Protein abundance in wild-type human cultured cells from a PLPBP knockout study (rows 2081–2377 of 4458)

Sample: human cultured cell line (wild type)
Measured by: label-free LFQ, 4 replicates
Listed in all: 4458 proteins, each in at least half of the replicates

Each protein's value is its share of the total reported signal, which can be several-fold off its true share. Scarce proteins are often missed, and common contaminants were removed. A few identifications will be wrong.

Rank	Symbol	Share (ppm)	Seen in
2081	OSBPL9	51	4/4
2082	TBL1XR1	51	4/4
2083	SCYL1	51	4/4
2084	TOMM7	51	4/4
2085	AKAP1	51	4/4
2086	SEH1L	51	4/4
2087	MTCH1	50	4/4
2088	ARHGEF1	50	4/4
2089	DEGS1	50	4/4
2090	NOB1	50	4/4
2091	FANCD2	50	4/4
2092	FAH	50	4/4
2093	CHD1	50	4/4
2094	ERLIN1	50	4/4
2095	PIGT	50	4/4
2096	UNG	50	4/4
2097	HSBP1	50	4/4
2098	TRIP12	50	4/4
2099	GOLGA4	50	4/4
2100	PBK	50	4/4
2101	ELP3	50	4/4
2102	GET4	50	4/4
2103	TIMM8B	50	4/4
2104	COPS7A	49	4/4
2105	DSG2	49	4/4
2106	TRRAP	49	4/4
2107	CDK9	49	4/4
2108	PCK2	49	4/4
2109	SPTLC2	49	4/4
2110	SIGMAR1	49	4/4
2111	GNE	49	4/4
2112	RRP12	49	4/4
2113	SGPL1	49	4/4
2114	SNAP29	49	4/4
2115	HGS	49	4/4
2116	DYNC2H1	49	4/4
2117	UQCRQ	49	4/4
2118	TXNDC9	49	4/4
2119	DYNC1LI2	49	4/4
2120	PIP4K2C	49	4/4
2121	DBR1	48	3/4
2122	RAB8A	48	4/4
2123	MRPL53	48	4/4
2124	FAM98A	48	4/4
2125	EIF4G3	48	4/4
2126	FIS1	48	4/4
2127	NELFE	48	4/4
2128	ENY2	48	4/4
2129	PEX14	48	4/4
2130	LEMD3	48	4/4
2131	M6PR	48	4/4
2132	NUDT1	48	4/4
2133	NAPG	48	4/4
2134	ORC2	48	4/4
2135	GOLIM4	48	4/4
2136	ANXA6	48	4/4
2137	SMARCE1	48	4/4
2138	SNX4	48	4/4
2139	USP47	48	4/4
2140	RTF1	48	4/4
2141	NEMF	48	4/4
2142	MAP2K4	48	4/4
2143	GPKOW	48	4/4
2144	STXBP3	48	4/4
2145	PHF5A	48	4/4
2146	PPP1CC	48	4/4
2147	SPCS3	48	4/4
2148	NT5DC3	48	4/4
2149	ARFGAP3	47	4/4
2150	TAB1	47	4/4
2151	PPP1CA	47	4/4
2152	RFK	47	4/4
2153	B4DS79	47	4/4
2154	METTL3	47	4/4
2155	PQBP1	47	4/4
2156	ATP6V1G1	47	4/4
2157	CC2D1A	47	4/4
2158	CHCHD2/CHCHD2P9	47	4/4
2159	CHTOP	47	4/4
2160	CLTB	47	4/4
2161	TSC2	47	4/4
2162	APOOL	47	4/4
2163	WDR70	47	4/4
2164	SOAT1	47	4/4
2165	DECR1	47	4/4
2166	CZIB	47	4/4
2167	CREG1	47	4/4
2168	NDUFAF3	47	4/4
2169	DNAJC13	47	4/4
2170	TPM2	47	4/4
2171	NDUFS5	47	4/4
2172	FAHD2A/FAHD2B	47	4/4
2173	BCKDHA	47	4/4
2174	UBL4A	47	4/4
2175	NUP88	47	4/4
2176	SMARCA5	47	4/4
2177	LTV1	47	4/4
2178	BRCC3	47	4/4
2179	APIP	46	4/4
2180	GINS2	46	4/4
2181	PITPNA	46	4/4
2182	UBL5	46	4/4
2183	EXOSC4	46	4/4
2184	MRPS18B	46	4/4
2185	POLD2	46	4/4
2186	ATP6AP1	46	4/4
2187	SNX9	46	4/4
2188	ATP5F1E/ATP5F1EP2	46	4/4
2189	RBM27	46	4/4
2190	MRPS28	46	4/4
2191	MRPL47	46	4/4
2192	CNOT9	46	4/4
2193	MRPS11	46	4/4
2194	AP3S1	46	4/4
2195	UFSP2	46	4/4
2196	UBE4B	45	4/4
2197	PPP3R1	45	4/4
2198	IRF2BP1	45	4/4
2199	VPS51	45	4/4
2200	HIGD1A	45	4/4
2201	SHPK	45	4/4
2202	STIM1	45	4/4
2203	EXOSC6	45	4/4
2204	HEATR1	45	4/4
2205	HSPA13	45	4/4
2206	SMARCAD1	45	4/4
2207	MARK2	45	4/4
2208	SLC25A12	45	4/4
2209	MRPL27	45	4/4
2210	UBLCP1	45	4/4
2211	ADPGK	45	4/4
2212	SEC24A	45	4/4
2213	TCHH	45	2/4
2214	TERF2IP	45	4/4
2215	MRPS17	44	4/4
2216	CD81	44	4/4
2217	NDUFAF4	44	4/4
2218	USP19	44	4/4
2219	ZZEF1	44	4/4
2220	IKBKG	44	4/4
2221	PYCR3	44	4/4
2222	NCAPG2	44	4/4
2223	GNB1L	44	4/4
2224	TELO2	44	4/4
2225	RBM10	44	4/4
2226	NOP58	44	4/4
2227	COMMD2	44	4/4
2228	STK24	44	4/4
2229	GTF3C1	44	4/4
2230	ALDH16A1	44	4/4
2231	HNRNPLL	44	4/4
2232	NUDCD3	44	4/4
2233	TNPO2	44	4/4
2234	SKIC2	44	4/4
2235	PPM1F	44	4/4
2236	ZC3HAV1L	44	4/4
2237	TUBB2B	44	4/4
2238	NRBF2	44	4/4
2239	VASP	43	4/4
2240	EIF1AD	43	4/4
2241	MRPL40	43	4/4
2242	TK1	43	4/4
2243	TMED5	43	4/4
2244	GNA11	43	4/4
2245	WDR11	43	4/4
2246	KPNA4	43	4/4
2247	RNMT	43	4/4
2248	CSTF1	43	4/4
2249	MRPL17	43	4/4
2250	UPF2	43	4/4
2251	RMDN3	43	4/4
2252	ARHGAP17	43	4/4
2253	CD99	43	4/4
2254	TOR1A	43	4/4
2255	EXOC5	43	4/4
2256	COG7	43	4/4
2257	COMMD9	43	4/4
2258	CHD8	43	4/4
2259	NCDN	42	4/4
2260	GGA1	42	4/4
2261	PPIL4	42	4/4
2262	EFL1	42	4/4
2263	SZRD1	42	4/4
2264	STX4	42	4/4
2265	HIGD2A	42	3/4
2266	SEC61G	42	4/4
2267	UBE4A	42	4/4
2268	YAP1	42	4/4
2269	ARMC1	42	4/4
2270	MTMR1	42	4/4
2271	DNAJA3	42	4/4
2272	FADD	42	4/4
2273	PRKAA2	42	4/4
2274	FN3KRP	42	4/4
2275	DNAJC19	42	4/4
2276	REPS1	41	4/4
2277	COX7C	41	4/4
2278	POU2F1	41	4/4
2279	BDH2	41	4/4
2280	RER1	41	4/4
2281	EIF2B3	41	4/4
2282	BRD4	41	4/4
2283	DCTN3	41	4/4
2284	MRPL55	41	4/4
2285	ATG4B	41	4/4
2286	EPS15	41	4/4
2287	GEMIN7	41	4/4
2288	DPH5	41	4/4
2289	CPSF2	41	4/4
2290	CERS2	41	4/4
2291	LNPEP	41	4/4
2292	LAMC1	41	4/4
2293	GPX8	41	4/4
2294	STXBP1	41	4/4
2295	GBE1	41	4/4
2296	TRIM33	41	4/4
2297	TBK1	41	4/4
2298	FKBP15	41	4/4
2299	AP2S1	41	4/4
2300	CCDC51	41	4/4
2301	GADD45GIP1	41	4/4
2302	TMED4	41	4/4
2303	PAPSS2	41	4/4
2304	ATP6V1D	41	4/4
2305	VPS33A	40	4/4
2306	GON7	40	4/4
2307	DNPH1	40	4/4
2308	LZIC	40	4/4
2309	POLR3B	40	4/4
2310	SSR3	40	4/4
2311	HDAC8	40	4/4
2312	MRPS10	40	4/4
2313	NKAP	40	4/4
2314	VPS13A	40	4/4
2315	STX7	40	4/4
2316	EDARADD	40	4/4
2317	GMPR2	40	4/4
2318	MED1	40	4/4
2319	HMGN1	40	4/4
2320	RDH14	40	4/4
2321	GOSR1	40	4/4
2322	PDHX	40	4/4
2323	FOXK1	40	4/4
2324	CASP3	40	4/4
2325	RAB11FIP1	40	4/4
2326	DDI2	40	4/4
2327	DIP2B	40	4/4
2328	SASS6	40	4/4
2329	SREK1	40	4/4
2330	UBE2E2/UBE2E3	40	4/4
2331	CNPY3	40	4/4
2332	PRPF31	39	4/4
2333	FLOT2	39	4/4
2334	GSK3A	39	4/4
2335	EXOC3	39	4/4
2336	BUB1B	39	4/4
2337	KIF1A	39	4/4
2338	CRNKL1	39	4/4
2339	NT5C3A	39	4/4
2340	VPS16	39	4/4
2341	PLCB3	39	4/4
2342	NRAS	39	4/4
2343	CAMLG	39	4/4
2344	LMAN2L	39	4/4
2345	EXOC8	39	4/4
2346	SH3GLB2	39	4/4
2347	BAIAP2	39	4/4
2348	ENOPH1	39	4/4
2349	FDX1	39	4/4
2350	PIK3R4	39	4/4
2351	TMEM70	39	4/4
2352	HAX1	39	4/4
2353	PPP2R5C	39	4/4
2354	TTC9C	39	4/4
2355	Q96DP0	39	4/4
2356	SFXN4	39	4/4
2357	BID	39	4/4
2358	THYN1	39	4/4
2359	SETD3	39	4/4
2360	ALDH6A1	39	4/4
2361	XRCC1	39	4/4
2362	NDUFB4	39	4/4
2363	ALKBH5	39	4/4
2364	MRPS14	39	4/4
2365	TMTC3	39	4/4
2366	PSMG1	39	4/4
2367	CLPTM1L	39	4/4
2368	MED23	39	4/4
2369	MRPS30	39	4/4
2370	HNRNPH2	39	4/4
2371	TM9SF2	39	4/4
2372	GABPA	39	4/4
2373	MRFAP1	39	4/4
2374	MPP1	38	4/4
2375	WDR48	38	4/4
2376	ADAR	38	4/4
2377	WASHC5	38	4/4